Title: CELE_F13H8.2 (Small-subunit processome Utp12 domain-containing protein) in Caenorhabditis elegans [Q19433]

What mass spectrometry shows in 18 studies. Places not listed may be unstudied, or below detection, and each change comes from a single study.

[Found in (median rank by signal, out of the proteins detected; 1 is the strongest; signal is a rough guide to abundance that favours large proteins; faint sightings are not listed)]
• gonad  #530 of 2500 (1 study)
• whole animal  #1400 of 5000 (3 studies, 1400 to 2000)
• young adult  #1700 of 4900 (3 studies, 710 to 1900)
• larva  #1400 of 3300 (1 study)
• whole organism  #2300 of 4500 (5 studies, 1700 to 2900)
• whole body  #2600 of 5100 (4 studies, 2400 to 3100)

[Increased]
• L3 larvae (exiting dauer) vs dauer larvae, in whole daf-2(e1370) mutant Caenorhabditis elegans larvae: 22-fold (n=3)
• ncl-1 RNAi vs control RNAi at adult day 2, in whole adult Caenorhabditis elegans worms fed E. coli HT115: 1.9-fold (n=5)
• ncl-1 RNAi vs control RNAi at adult day 6, in whole adult Caenorhabditis elegans worms fed E. coli HT115: 2.5-fold (n=5)
• ncl-1 RNAi vs control RNAi at adult day 12, in whole adult Caenorhabditis elegans worms fed E. coli HT115: 3.4-fold (n=5)

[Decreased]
• adult day 5 vs adult day 1, in single whole adult Caenorhabditis elegans worms: 1.6-fold (n=11)
• adult day 12 vs adult day 2, both control RNAi, in whole adult Caenorhabditis elegans worms fed E. coli HT115: 2-fold (n=5)

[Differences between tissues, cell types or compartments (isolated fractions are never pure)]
• gonad vs intestine, single-worm tissue, in Caenorhabditis elegans: 80-fold higher (n=6)
• gonad vs intestine, tissue pooled from five worms, in Caenorhabditis elegans: 5.2-fold higher (n=4)